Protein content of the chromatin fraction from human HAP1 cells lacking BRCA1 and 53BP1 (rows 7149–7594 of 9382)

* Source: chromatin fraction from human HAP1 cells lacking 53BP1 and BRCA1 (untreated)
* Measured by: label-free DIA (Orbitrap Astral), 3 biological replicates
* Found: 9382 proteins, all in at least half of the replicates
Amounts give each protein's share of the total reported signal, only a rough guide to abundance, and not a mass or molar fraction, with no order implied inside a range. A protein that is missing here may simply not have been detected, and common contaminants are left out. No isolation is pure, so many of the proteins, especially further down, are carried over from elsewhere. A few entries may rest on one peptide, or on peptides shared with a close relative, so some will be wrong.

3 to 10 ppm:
gene	protein_name	annotated_in
ABCC10	ATP-binding cassette sub-family C member 10	cell membrane and basolateral cell membrane
ACVR2A	Activin receptor type-2A	cell membrane
ADARB1	Double-stranded RNA-specific editase 1	nucleus and nucleolus
AGGF1	Angiogenic factor with G patch and FHA domains 1	cytoplasm and secreted
AGPAT5	1-acyl-sn-glycerol-3-phosphate acyltransferase epsilon	endoplasmic reticulum and nucleus
ALG11	GDP-Man:Man(3)GlcNAc(2)-PP-Dol alpha-1,2-mannosyltransferase	endoplasmic reticulum
ALG12	Dol-P-Man:Man(7)GlcNAc(2)-PP-Dol alpha-1,6-mannosyltransferase	endoplasmic reticulum
AMACR	Alpha-methylacyl-CoA racemase	peroxisome and mitochondrion
ANAPC15	Anaphase-promoting complex subunit 15	
ANKDD1A	Ankyrin repeat and death domain-containing protein 1A	
ANKRD49	Ankyrin repeat domain-containing protein 49	nucleus
ANKRD52	Serine/threonine-protein phosphatase 6 regulatory ankyrin repeat subunit C	
ANO3	Anoctamin-3	cell membrane
ANTKMT	Adenine nucleotide translocase lysine N-methyltransferase	mitochondrion
AP5Z1	AP-5 complex subunit zeta-1	cytoplasm and nucleus
APOD	Apolipoprotein D	secreted
ARFGEF3	Brefeldin A-inhibited guanine nucleotide-exchange protein 3	cytoplasm and cytoplasmic vesicle
ARHGAP23	Rho GTPase-activating protein 23	
ARHGAP27	Rho GTPase-activating protein 27	cytoplasm and membrane
ARHGEF28	Rho guanine nucleotide exchange factor 28	cytoplasm and cell membrane
ARHGEF39	Rho guanine nucleotide exchange factor 39	cell membrane
ARHGEF40	Rho guanine nucleotide exchange factor 40	cytoplasm
ATF1	Cyclic AMP-dependent transcription factor ATF-1	nucleus
ATG12	Ubiquitin-like protein ATG12	cytoplasm and preautophagosomal structure membrane
ATG14	Beclin 1-associated autophagy-related key regulator	cytoplasm and endoplasmic reticulum
ATG2A	Autophagy-related protein 2 homolog A	preautophagosomal structure membrane and lipid droplet
ATG4A	Cysteine protease ATG4A	cytoplasm
ATP13A2	Polyamine-transporting ATPase 13A2	lysosome and late endosome membrane
ATP5PF	ATP synthase peripheral stalk subunit F6, mitochondrial	mitochondrion
ATP6V1C2	V-type proton ATPase subunit C 2	
ATRIP	ATR-interacting protein	nucleus
BACH1	Transcription regulator protein BACH1	nucleus
BCAS1	Breast carcinoma-amplified sequence 1	cytoplasm
BCAS4	Breast carcinoma-amplified sequence 4	cytoplasm
BCKDHB	2-oxoisovalerate dehydrogenase subunit beta, mitochondrial	mitochondrion
BCLAF3	BCLAF1 and THRAP3 family member 3	mitochondrion
BMPR2	Bone morphogenetic protein receptor type-2	cell membrane
BST1	ADP-ribosyl cyclase/cyclic ADP-ribose hydrolase 2	cell membrane
C19orf12	Protein C19orf12	mitochondrion and endoplasmic reticulum
C2CD6	Cation channel sperm-associated targeting subunit tau	cell projection and cilium
C4orf33	UPF0462 protein C4orf33	
C7orf25	UPF0415 protein C7orf25	
CA13	Carbonic anhydrase 13	
CACNA1F	Voltage-dependent L-type calcium channel subunit alpha-1F	membrane
CALCOCO1	Calcium-binding and coiled-coil domain-containing protein 1	cytoplasm and nucleus
CAMLG	Guided entry of tail-anchored proteins factor CAMLG	endoplasmic reticulum
CARMIL2	Capping protein, Arp2/3 and myosin-I linker protein 2	cytoplasm and cytoskeleton
CASZ1	Zinc finger protein castor homolog 1	nucleus
CCDC144A	Coiled-coil domain-containing protein 144A	
CCDC66	Coiled-coil domain-containing protein 66	cytoplasm and cytoskeleton
CCDC91	Coiled-coil domain-containing protein 91	membrane and Golgi
CCM2	Cerebral cavernous malformations 2 protein	cytoplasm
CCNQ	Cyclin-Q	
CD36	Platelet glycoprotein 4	cell membrane and membrane raft
CD99L2	CD99 antigen-like protein 2	cell membrane and cell junction
CDC42EP3	Cdc42 effector protein 3	endomembrane system and cytoplasm
CDH3	Cadherin-3	cell membrane
CDK19	Cyclin-dependent kinase 19	cytoplasm and perinuclear region
CDR2L	Cerebellar degeneration-related protein 2-like	
CELSR2	Cadherin EGF LAG seven-pass G-type receptor 2	cell membrane
CEP20	Centrosomal protein 20	cytoplasm and cytoskeleton
CHL1	Neural cell adhesion molecule L1-like protein	cell membrane and secreted
CHST10	Carbohydrate sulfotransferase 10	Golgi
CHST7	Carbohydrate sulfotransferase 7	Golgi
CLDN3	Claudin-3	cell junction and tight junction
CLEC16A	Protein CLEC16A	endosome membrane and lysosome
CLIC6	Chloride intracellular channel protein 6	cytoplasm and cell membrane
CNEP1R1	Nuclear envelope phosphatase-regulatory subunit 1	nucleus and cytoplasm
CNIH4	Protein cornichon homolog 4	membrane and endoplasmic reticulum
COBL	Protein cordon-bleu	cell membrane and cytoplasm
COQ10B	Coenzyme Q-binding protein COQ10 homolog B, mitochondrial	mitochondrion
CPE	Carboxypeptidase E	cytoplasmic vesicle and secretory vesicle
CRELD1	Protein disulfide isomerase CRELD1	membrane
CRYBG3	Very large A-kinase anchor protein	
CSAD	Cysteine sulfinic acid decarboxylase	
CSNK1G1	Casein kinase I isoform gamma-1	cytoplasm
CYB5D2	Neuferricin	secreted
CYLD	Ubiquitin carboxyl-terminal hydrolase CYLD	cytoplasm and perinuclear region
CYTH1	Cytohesin-1	cell membrane and cytoplasm
DAB2	Disabled homolog 2	cytoplasm and cytoplasmic vesicle
DAB2IP	Disabled homolog 2-interacting protein	cytoplasm and cell membrane
DAPK2	Death-associated protein kinase 2	cytoplasm and cytoplasmic vesicle
DCLK2	Serine/threonine-protein kinase DCLK2	cytoplasm and cytoskeleton
DDX4	Probable ATP-dependent RNA helicase DDX4	cytoplasm and perinuclear region
DENND11	DENN domain-containing protein 11	
DEPDC1B	DEP domain-containing protein 1B	
DHRSX	Polyprenol dehydrogenase	lipid droplet and secreted
DLG5	Disks large homolog 5	cell junction and cell membrane
DLGAP1	Disks large-associated protein 1	cell membrane and postsynaptic density
DMRTA2	Doublesex- and mab-3-related transcription factor A2	nucleus
DMWD	Dystrophia myotonica WD repeat-containing protein	cytoplasm and nucleus
DNA2	DNA replication ATP-dependent helicase/nuclease DNA2	nucleus and mitochondrion
DNAJB5	DnaJ homolog subfamily B member 5	
DOK1	Docking protein 1	cytoplasm and nucleus
DOP1B	Protein DOP1B	early endosome membrane and Golgi
E2F4	Transcription factor E2F4	nucleus
E4F1	Transcription factor E4F1	nucleus and nucleoplasm
EAF1	ELL-associated factor 1	nucleus and cajal body
EDEM2	ER degradation-enhancing alpha-mannosidase-like protein 2	endoplasmic reticulum
EEF1AKMT2	EEF1A lysine methyltransferase 2	cytoplasm and nucleus
EEF1AKMT4	EEF1A lysine methyltransferase 4	
EFR3B	Protein EFR3 homolog B	cell membrane and cytoplasm
EIF5A2	Eukaryotic translation initiation factor 5A-2	cytoplasm and nucleus
ELAC1	Zinc phosphodiesterase ELAC protein 1	cytoplasm and cytosol
ELOVL5	Very long chain fatty acid elongase 5	endoplasmic reticulum and cell projection
ENGASE	Cytosolic endo-beta-N-acetylglucosaminidase	cytoplasm and cytosol
ENO3	Beta-enolase	cytoplasm
ENTPD6	Ectonucleoside triphosphate diphosphohydrolase 6	Golgi and secreted
EOLA1	Protein EOLA1	
EP400P1	Putative EP400-like protein	
EPHA3/EPHA4	Ephrin type-A receptor 3	cell membrane and secreted
EPHB2	Ephrin type-B receptor 2	cell membrane and cell projection
ERVK-9/ERVK-7/ERVK-24	Endogenous retrovirus group K member 9 Pol protein	cell membrane
EURL	Protein EURL homolog	
FAM171A1	Protein FAM171A1	cell membrane
FAM171A2	Protein FAM171A2	membrane
FAM174A	Membrane protein FAM174A	membrane
FAM219B	Protein FAM219B	
FAM222B	Protein FAM222B	
FAM241A	Uncharacterized protein FAM241A	membrane
FANCA	Fanconi anemia group A protein	nucleus and cytoplasm
FANCE	Fanconi anemia group E protein	nucleus
FBXO44	F-box only protein 44	
FBXO6	F-box only protein 6	cytoplasm
FEZ1	Fasciculation and elongation protein zeta-1	cytoplasm and cytoskeleton
FGD6	FYVE, RhoGEF and PH domain-containing protein 6	cytoplasm and cytoskeleton
FGFR4	Fibroblast growth factor receptor 4	cell membrane and endosome
FIZ1	Flt3-interacting zinc finger protein 1	cytoplasm and nucleus
FLT1	Vascular endothelial growth factor receptor 1	cell membrane and endosome
FNDC3B	Fibronectin type III domain-containing protein 3B	membrane
FNIP1	Folliculin-interacting protein 1	lysosome and cytoplasm
FOXN3/FOXN2/FOXG1/…	Forkhead box protein N3	nucleus
FRY	Protein furry homolog	cytoplasm and cytoskeleton
GABPB2	GA-binding protein subunit beta-2	nucleus
GALT	Galactose-1-phosphate uridylyltransferase	
GDPGP1	GDP-D-glucose phosphorylase 1	cytoplasm
GFER	FAD-linked sulfhydryl oxidase ALR	mitochondrion and cytoplasm
GID4	Glucose-induced degradation protein 4 homolog	
GPATCH2	G patch domain-containing protein 2	nucleus and nucleolus
GPBP1L1	Vasculin-like protein 1	nucleus
GRIK1	Glutamate receptor ionotropic, kainate 1	cell membrane and postsynaptic cell membrane
GTPBP2	GTP-binding protein 2	
GZF1	GDNF-inducible zinc finger protein 1	cytoplasm and nucleus
H2BC17	Histone H2B type 1-O	nucleus and chromosome
HAO2/HAO1	2-Hydroxyacid oxidase 2	peroxisome
HAPSTR1	HUWE1-associated protein modifying stress responses 1	nucleus and cytoplasm
HDAC5	Histone deacetylase 5	nucleus and cytoplasm
HEATR5B	HEAT repeat-containing protein 5B	cytoplasm and perinuclear region
HECA	Headcase protein homolog	
HERC3	Probable E3 ubiquitin-protein ligase HERC3	cytoplasm and cytoplasmic vesicle
HERPUD1	Homocysteine-responsive endoplasmic reticulum-resident ubiquitin-like domain member 1 protein	endoplasmic reticulum
HOXC8	Homeobox protein Hox-C8	nucleus
HSPBAP1	HSPB1-associated protein 1	cytoplasm
HYCC2	Hyccin 2	cytoplasm and cytosol
IBTK	Inhibitor of Bruton tyrosine kinase	cytoplasm and membrane
IFI27L2	Interferon alpha-inducible protein 27-like protein 2	mitochondrion
IFT43	Intraflagellar transport protein 43 homolog	cytoplasm and cytoskeleton
IFT80	Intraflagellar transport protein 80 homolog	cytoplasm and cytoskeleton
IKBKB	Inhibitor of nuclear factor kappa-B kinase subunit beta	cytoplasm and nucleus
IL1RAP	Interleukin-1 receptor accessory protein	cell membrane and secreted
ILRUN	Protein ILRUN	cytoplasm and nucleus
INAFM2	Putative transmembrane protein INAFM2	membrane
ING2	Inhibitor of growth protein 2	nucleus
ING3	Inhibitor of growth protein 3	nucleus
INIP	SOSS complex subunit C	nucleus
INO80C	INO80 complex subunit C	nucleus
IQCN	IQ domain-containing protein N	
IRF5	Interferon regulatory factor 5	cytoplasm and nucleus
IRS2	Insulin receptor substrate 2	cytoplasm and cytosol
ITFG1	T-cell immunomodulatory protein	secreted and membrane
ITGA3	Integrin alpha-3	cell membrane and cell projection
ITGA7	Integrin alpha-7	membrane
ITGB5	Integrin beta-5	cell membrane
ITPKC	Inositol-trisphosphate 3-kinase C	nucleus and cytoplasm
ITPR1	Inositol 1,4,5-trisphosphate-gated calcium channel ITPR1	endoplasmic reticulum and cytoplasmic vesicle
JCHAIN	Immunoglobulin J chain	secreted
JMJD4	2-oxoglutarate and iron-dependent oxygenase JMJD4	cytoplasm
JRKL	Jerky protein homolog-like	nucleus
KALRN/TRIO	Kalirin	cytoplasm and cytoskeleton
KANSL2	KAT8 regulatory NSL complex subunit 2	nucleus and mitochondrion
KAT5	Histone acetyltransferase KAT5	nucleus and chromosome
KCTD2	BTB/POZ domain-containing protein KCTD2	
KCTD21/KCTD1	BTB/POZ domain-containing protein KCTD21	
KIF13A	Kinesin-like protein KIF13A	cytoplasm and cytoskeleton
KIF5A	Kinesin heavy chain isoform 5A	cytoplasm and perinuclear region
KIRREL1	Kin of IRRE-like protein 1	cell membrane
KLHL42	Kelch-like protein 42	cytoplasm and cytoskeleton
KMT5B	Histone-lysine N-methyltransferase KMT5B	nucleus and chromosome
KSR1	Kinase suppressor of Ras 1	cytoplasm and membrane
LDAF1	Lipid droplet assembly factor 1	endoplasmic reticulum and lipid droplet
LGSN	Lengsin	
LHPP	Phospholysine phosphohistidine inorganic pyrophosphate phosphatase	cytoplasm and nucleus
LMCD1	LIM and cysteine-rich domains protein 1	cytoplasm and nucleus
LMF1	Lipase maturation factor 1	endoplasmic reticulum
LMTK2	Serine/threonine-protein kinase LMTK2	membrane
LPIN3	Phosphatidate phosphatase LPIN3	nucleus
LRRC8B	Volume-regulated anion channel subunit LRRC8B	cell membrane and endoplasmic reticulum
LRRIQ3	Leucine-rich repeat and IQ domain-containing protein 3	
LRRN1	Leucine-rich repeat neuronal protein 1	membrane
LTBP4	Latent-transforming growth factor beta-binding protein 4	secreted and extracellular space
MAGI3	Membrane-associated guanylate kinase, WW and PDZ domain-containing protein 3	cell membrane and cell junction
MAN2A2	Alpha-mannosidase 2x	Golgi
MAP3K5	Mitogen-activated protein kinase kinase kinase 5	cytoplasm and endoplasmic reticulum
MAP3K6	Mitogen-activated protein kinase kinase kinase 6	
MAP9	Microtubule-associated protein 9	cytoplasm and cytoskeleton
MATK	Megakaryocyte-associated tyrosine-protein kinase	cytoplasm and membrane
MDM4	Protein Mdm4	nucleus
MED11	Mediator of RNA polymerase II transcription subunit 11	nucleus
MEF2C	Myocyte-specific enhancer factor 2C	nucleus and cytoplasm
METAP1D	Methionine aminopeptidase 1D, mitochondrial	mitochondrion
METTL25	Probable methyltransferase-like protein 25	
METTL2A	tRNA N(3)-cytidine methyltransferase METTL2A	cytoplasm
METTL8	tRNA N(3)-cytidine methyltransferase METTL8, mitochondrial	mitochondrion
MEX3C	RNA-binding E3 ubiquitin-protein ligase MEX3C	cytoplasm and nucleus
MFAP3	Microfibril-associated glycoprotein 3	cell membrane
MFNG/HSD11B2	Beta-1,3-N-acetylglucosaminyltransferase manic fringe	Golgi
MFSD6	Major facilitator superfamily domain-containing protein 6	membrane
MICOS10	MICOS complex subunit MIC10	mitochondrion
MICOS13	MICOS complex subunit MIC13	mitochondrion
MLXIP	MLX-interacting protein	cytoplasm and nucleus
MMADHC	Cobalamin trafficking protein CblD	cytoplasm and mitochondrion
MOSPD1	Motile sperm domain-containing protein 1	endoplasmic reticulum and Golgi
MRC2	C-type mannose receptor 2	membrane
MRNIP	MRN complex-interacting protein	nucleus and nucleoplasm
MTCL1	Microtubule cross-linking factor 1	lateral cell membrane and apical cell membrane
MTG2	Mitochondrial ribosome-associated GTPase 2	mitochondrion
MTRF1L	Peptide chain release factor 1-like, mitochondrial	mitochondrion
MTUS1	Microtubule-associated tumor suppressor 1	mitochondrion and Golgi
MUTYH	Adenine DNA glycosylase	nucleus and mitochondrion
MYO3B	Myosin-IIIb	cytoplasm and cytoskeleton
MYPN/PALLD	Myopalladin	cytoplasm and nucleus
MZT2A	Mitotic-spindle organizing protein 2A	cytoplasm and cytoskeleton
N4BP2	NEDD4-binding protein 2	cytoplasm
NACAD	NAC-alpha domain-containing protein 1	cytoplasm and nucleus
NARF	Nuclear prelamin A recognition factor	nucleus
NBEA	Neurobeachin	cytoplasm and membrane
NBEAL2	Neurobeachin-like protein 2	endoplasmic reticulum
NCOA4	Nuclear receptor coactivator 4	cytoplasmic vesicle and autophagosome
NEK1	Serine/threonine-protein kinase Nek1	nucleus and cytoplasm
NEK6	Serine/threonine-protein kinase Nek6	cytoplasm and nucleus
NELL1	Protein kinase C-binding protein NELL1	cytoplasm and nucleus
NFATC3	Nuclear factor of activated T-cells, cytoplasmic 3	cytoplasm and nucleus
NFYA	Nuclear transcription factor Y subunit alpha	nucleus
NKX2-4	Homeobox protein Nkx-2.4	nucleus
NLRX1	NLR family member X1	mitochondrion
NOMO2	BOS complex subunit NOMO2	endoplasmic reticulum
NR2F2	COUP transcription factor 2	nucleus
NR5A2	Nuclear receptor subfamily 5 group A member 2	nucleus and chromosome
NRIP3	Nuclear receptor-interacting protein 3	
NRP1	Neuropilin-1	secreted and mitochondrion
NUDT7	Peroxisomal coenzyme A diphosphatase NUDT7	peroxisome
NUS1	Dehydrodolichyl diphosphate synthase complex subunit NUS1	endoplasmic reticulum
OAS2	2'-5'-oligoadenylate synthase 2	cytoplasm and perinuclear region
ODAD3	Outer dynein arm-docking complex subunit 3	cytoplasm and cytoskeleton
OPA3	Optic atrophy 3 protein	mitochondrion
OTUB2	Ubiquitin thioesterase OTUB2	
PAFAH2	Platelet-activating factor acetylhydrolase 2, cytoplasmic	cytoplasm and membrane
PARD6A	Partitioning defective 6 homolog alpha	cytoplasm and cell membrane
PCGF3	Polycomb group RING finger protein 3	nucleus and nucleoplasm
PCNT	Pericentrin	cytoplasm and cytoskeleton
PDK2	[Pyruvate dehydrogenase (acetyl-transferring)] kinase isozyme 2, mitochondrial	mitochondrion
PEDS1	Plasmanylethanolamine desaturase 1	endoplasmic reticulum
PEX13	Peroxisomal membrane protein PEX13	peroxisome
PGS1	CDP-diacylglycerol--glycerol-3-phosphate 3-phosphatidyltransferase, mitochondrial	mitochondrion
PHF1	PHD finger protein 1	nucleus and cytoplasm
PHF20	PHD finger protein 20	nucleus
PHPT1	14 kDa phosphohistidine phosphatase	cytoplasm
PIK3R1	Phosphatidylinositol 3-kinase regulatory subunit alpha	
PIP4P2	Type 2 phosphatidylinositol 4,5-bisphosphate 4-phosphatase	late endosome membrane and lysosome
PLEKHA1	Pleckstrin homology domain-containing family A member 1	cytoplasm and cell membrane
PLEKHA2	Pleckstrin homology domain-containing family A member 2	cytoplasm and cell membrane
PLEKHA3	Pleckstrin homology domain-containing family A member 3	Golgi
PLEKHJ1	Pleckstrin homology domain-containing family J member 1	
PLXND1	Plexin-D1	cell membrane and cell projection
PORCN	Protein-serine O-palmitoleoyltransferase porcupine	endoplasmic reticulum
PPL	Periplakin	cell junction and desmosome
PPM1D	Protein phosphatase 1D	nucleus and cytoplasm
PPP1R13L	RelA-associated inhibitor	cytoplasm and nucleus
PPP1R3E	Protein phosphatase 1 regulatory subunit 3E	
PPP2R3B	Serine/threonine-protein phosphatase 2A regulatory subunit B'' subunit beta	nucleus
PPP3R1	Calcineurin subunit B type 1	cytoplasm and cytosol
PPT2	Lysosomal thioesterase PPT2	lysosome
PRAME	Melanoma antigen preferentially expressed in tumors	nucleus and chromosome
PRKAB2	5'-AMP-activated protein kinase subunit beta-2	
PRKCZ	Protein kinase C zeta type	cytoplasm and endosome
PRPF40B	Pre-mRNA-processing factor 40 homolog B	nucleus
PRRX2	Paired mesoderm homeobox protein 2	nucleus
PWWP3A	PWWP domain-containing DNA repair factor 3A	nucleus
PXYLP1	2-phosphoxylose phosphatase 1	Golgi
PYGM	Glycogen phosphorylase, muscle form	
QPRT	Nicotinate-nucleotide pyrophosphorylase [carboxylating]	
R3HDM2	R3H domain-containing protein 2	nucleus
RAB20	Ras-related protein Rab-20	Golgi and cytoplasmic vesicle
RAB38	Ras-related protein Rab-38	cell membrane and melanosome
RAB40B/RAB40C	Ras-related protein Rab-40B	cell membrane and cytoplasm
RAB43	Ras-related protein Rab-43	cytoplasmic vesicle and phagosome
RAD17	Cell cycle checkpoint protein RAD17	nucleus and chromosome
RAD51B	DNA repair protein RAD51 homolog 2	nucleus
RASSF3	Ras association domain-containing protein 3	cytoplasm and cytoskeleton
RBBP8	DNA endonuclease RBBP8	nucleus and chromosome
RBM23	Probable RNA-binding protein 23	nucleus
RBP3	Retinol-binding protein 3	secreted and extracellular space
RC3H2	Roquin-2	cytoplasm and p-body
RESF1	Retroelement silencing factor 1	nucleus
RIOK3	Serine/threonine-protein kinase RIO3	cytoplasm
RNF121	E3 ubiquitin ligase RNF121	endoplasmic reticulum
RNF135	E3 ubiquitin-protein ligase RNF135	cytoplasm and stress granule
RNF34	E3 ubiquitin-protein ligase RNF34	cell membrane and endomembrane system
RNF4	E3 ubiquitin-protein ligase RNF4	cytoplasm and nucleus
RNFT2	E3 ubiquitin-protein ligase RNFT2	membrane
RP9	Retinitis pigmentosa 9 protein	nucleus
RSPRY1	RING finger and SPRY domain-containing protein 1	secreted
RTN4R	Reticulon-4 receptor	cell membrane and membrane raft
RTTN	Rotatin	cytoplasm and cytoskeleton
S100A8	Protein S100-A8	secreted and cytoplasm
S100A9	Protein S100-A9	secreted and cytoplasm
SALL1	Sal-like protein 1	nucleus
SASH1	SAM and SH3 domain-containing protein 1	cytoplasm
SAV1	Protein salvador homolog 1	nucleus and cytoplasm
SCLT1	Sodium channel and clathrin linker 1	cytoplasm and cytoskeleton
SCN5A/SCN11A	Sodium channel protein type 5 subunit alpha	cell membrane and cytoplasm
SDHAF3	Succinate dehydrogenase assembly factor 3, mitochondrial	mitochondrion
SEC14L1	SEC14-like protein 1	cytoplasm and Golgi
SELENOW	Selenoprotein W	cytoplasm
SENP5	Sentrin-specific protease 5	nucleus and nucleolus
SERPINF1	Pigment epithelium-derived factor	secreted and melanosome
SERPINI1	Neuroserpin	secreted and cytoplasmic vesicle
SESN1	Sestrin-1	nucleus and cytoplasm
SEZ6L2	Seizure 6-like protein 2	cell membrane and endoplasmic reticulum
SFXN5	Sideroflexin-5	mitochondrion
SGCB	Beta-sarcoglycan	cell membrane and sarcolemma
SGCE	Epsilon-sarcoglycan	cell membrane and sarcolemma
SGSM3	Small G protein signaling modulator 3	cytoplasm
SH3BP5L	SH3 domain-binding protein 5-like	
SIRPA	Tyrosine-protein phosphatase non-receptor type substrate 1	membrane
SLC1A3	Excitatory amino acid transporter 1	cell membrane
SLC20A1	Sodium-dependent phosphate transporter 1	cell membrane
SLC30A3	Probable proton-coupled zinc antiporter SLC30A3	cytoplasmic vesicle and secretory vesicle
SLC35B3	Adenosine 3'-phospho 5'-phosphosulfate transporter 2	Golgi
SLC39A6	Zinc transporter ZIP6	cell membrane and cell projection
SLC4A10	Sodium-driven chloride bicarbonate exchanger	basolateral cell membrane and apical cell membrane
SLC9A8	Sodium/hydrogen exchanger 8	Golgi and endosome
SMO	Protein smoothened	cell membrane and cell projection
SMPDL3B	Acid sphingomyelinase-like phosphodiesterase 3b	secreted and cell membrane
SNRNP35	U11/U12 small nuclear ribonucleoprotein 35 kDa protein	nucleus
SNX25	Sorting nexin-25	endosome membrane
SORBS1	Sorbin and SH3 domain-containing protein 1	cell junction and adherens junction
SPPL2B	Signal peptide peptidase-like 2B	cell membrane and Golgi
SSH2	Protein phosphatase Slingshot homolog 2	cytoplasm and cytoskeleton
SSNA1	Microtubule nucleation factor SSNA1	nucleus and cytoplasm
ST6GALNAC4	Alpha-N-acetyl-neuraminyl-2,3-beta-galactosyl-1,3-N-acetyl-galactosaminide alpha-2,6-sialyltransferase	Golgi
ST7	Suppressor of tumorigenicity 7 protein	membrane
STEAP2	Metalloreductase STEAP2	endosome membrane and cell membrane
STX1B	Syntaxin-1B	membrane and nucleus
SVIP	Small VCP/p97-interacting protein	membrane and smooth endoplasmic reticulum membrane
SYN2	Synapsin-2	synapse
SYNGR3	Synaptogyrin-3	cytoplasmic vesicle and secretory vesicle
TAB2	TGF-beta-activated kinase 1 and MAP3K7-binding protein 2	membrane and endosome membrane
TAF5L	TAF5-like RNA polymerase II p300/CBP-associated factor-associated factor 65 kDa subunit 5L	nucleus
TANK	TRAF family member-associated NF-kappa-B activator	cytoplasm
TCEA2	Transcription elongation factor A protein 2	nucleus
TCHP	Trichoplein keratin filament-binding protein	cytoplasm and cytoskeleton
TEAD3	Transcriptional enhancer factor TEF-5	nucleus
TEDC2	Tubulin epsilon and delta complex protein 2	cell projection and cilium
TENM4/TENM3/TENM1	Teneurin-4	cell membrane and cell projection
TFE3	Transcription factor E3	cytoplasm and cytosol
TGIF2	Homeobox protein TGIF2	nucleus
THEM4	Acyl-coenzyme A thioesterase THEM4	cell membrane and cell projection
THEMIS2	Protein THEMIS2	nucleus and cytoplasm
THUMPD2	U6 snRNA (guanine-N(2))-methyltransferase THUMPD2	nucleus
TICRR	Treslin	nucleus
TIFA	TRAF-interacting protein with FHA domain-containing protein A	cytoplasm
TIGD1	Tigger transposable element-derived protein 1	nucleus
TIMM29	Mitochondrial import inner membrane translocase subunit Tim29	mitochondrion
TIMP1	Metalloproteinase inhibitor 1	secreted
TMEM201	Transmembrane protein 201	nucleus and cytoplasm
TMEM208	Transmembrane protein 208	endoplasmic reticulum
TMEM254	Transmembrane protein 254	membrane
TMEM256	Transmembrane protein 256	membrane
TMEM35A	Novel acetylcholine receptor chaperone	peroxisome and cytoplasmic vesicle
TMEM63A	Mechanosensitive cation channel TMEM63A	lysosome and early endosome membrane
TMEM65	Transmembrane protein 65	cell membrane and mitochondrion
TMEM68	DGAT1/2-independent enzyme synthesizing storage lipids	endoplasmic reticulum
TNFRSF11A	Tumor necrosis factor receptor superfamily member 11A	cell membrane and membrane raft
TNKS	Poly [ADP-ribose] polymerase tankyrase-1	cytoplasm and Golgi
TPGS1	Tubulin polyglutamylase complex subunit 1	cytoplasm and cytoskeleton
TPRG1L	Tumor protein p63-regulated gene 1-like protein	cytoplasmic vesicle and secretory vesicle
TPST1	Protein-tyrosine sulfotransferase 1	Golgi
TRAF3IP2	E3 ubiquitin ligase TRAF3IP2	
TRAF5	TNF receptor-associated factor 5	cytoplasm and cytosol
TRAF7	E3 ubiquitin-protein ligase TRAF7	cytoplasmic vesicle and cytoplasm
TRAPPC10	Trafficking protein particle complex subunit 10	Golgi
TRHDE	Thyrotropin-releasing hormone-degrading ectoenzyme	membrane
TRIM23	E3 ubiquitin-protein ligase TRIM23	cytoplasm and endomembrane system
TRMT2B	tRNA (uracil-5-)-methyltransferase homolog B	mitochondrion
TRPC4AP	Short transient receptor potential channel 4-associated protein	cytoplasm and perinuclear region
TRPM3	Transient receptor potential cation channel subfamily M member 3	cell membrane
TRPM6	Transient receptor potential cation channel subfamily M member 6	cell membrane and apical cell membrane
TSC22D1	TSC22 domain family protein 1	cytoplasm and nucleus
TSKU	Tsukushi	secreted
TUB	Tubby protein homolog	cytoplasm and nucleus
TUBE1	Tubulin epsilon chain	cytoplasm and cytoskeleton
TULP3	Tubby-related protein 3	nucleus and cell membrane
TXNRD3	Thioredoxin reductase 3	cytoplasm and nucleus
UBE2J2	Ubiquitin-conjugating enzyme E2 J2	endoplasmic reticulum
USB1	U6 snRNA phosphodiesterase 1	nucleus
USF1	Upstream stimulatory factor 1	nucleus
USP38	Ubiquitin carboxyl-terminal hydrolase 38	cytoplasm and nucleus
UST	Uronyl 2-sulfotransferase	Golgi
UTP23	rRNA-processing protein UTP23 homolog	nucleus and nucleolus
VPS13D	Intermembrane lipid transfer protein VPS13D	
VPS37A	Vacuolar protein sorting-associated protein 37A	late endosome membrane and nucleus
WDR35	WD repeat-containing protein 35	cytoplasm and cytoskeleton
WWC1	Protein KIBRA	cytoplasm and perinuclear region
WWP1	NEDD4-like E3 ubiquitin-protein ligase WWP1	cytoplasm and cell membrane
XK	Endoplasmic reticulum membrane adapter protein XK	endoplasmic reticulum
XPR1	Solute carrier family 53 member 1	cell membrane
XYLT1	Xylosyltransferase 1	Golgi and secreted
YIPF3	Protein YIPF3	cell membrane and cytoplasm
YY1AP1	YY1-associated protein 1	cytoplasm and nucleus
ZBED4	Zinc finger BED domain-containing protein 4	nucleus and cytoplasm
ZBTB12	Zinc finger and BTB domain-containing protein 12	nucleus
ZBTB14	Zinc finger and BTB domain-containing protein 14	nucleus
ZBTB40	Zinc finger and BTB domain-containing protein 40	nucleus
ZBTB48	Zinc finger and BTB domain-containing protein 48	nucleus and chromosome
ZDBF2	DBF4-type zinc finger-containing protein 2	
ZDHHC20	Palmitoyltransferase ZDHHC20	Golgi and cell membrane
ZFP36L2	mRNA decay activator protein ZFP36L2	nucleus and cytoplasm
ZFX	Zinc finger X-chromosomal protein	nucleus
ZHX3	Zinc fingers and homeoboxes protein 3	nucleus
ZMIZ1	Zinc finger MIZ domain-containing protein 1	nucleus and nucleoplasm
ZNF121	Zinc finger protein 121	nucleus
ZNF132	Zinc finger protein 132	nucleus
ZNF146	Zinc finger protein OZF	nucleus
ZNF330	Zinc finger protein 330	nucleus and nucleolus
ZNF385A	Zinc finger protein 385A	cytoplasm and nucleus
ZNF408	Zinc finger protein 408	nucleus
ZNF445	Zinc finger protein 445	nucleus
ZNF496	Zinc finger protein 496	nucleus
ZNF589	Zinc finger protein 589	nucleus
ZNF654	Zinc finger protein 654	nucleus
ZNF691	Zinc finger protein 691	nucleus
ZNF77	Zinc finger protein 77	nucleus
ZNF771	Zinc finger protein 771	nucleus
ZNF791	Zinc finger protein 791	nucleus
ZNF800	Zinc finger protein 800	nucleus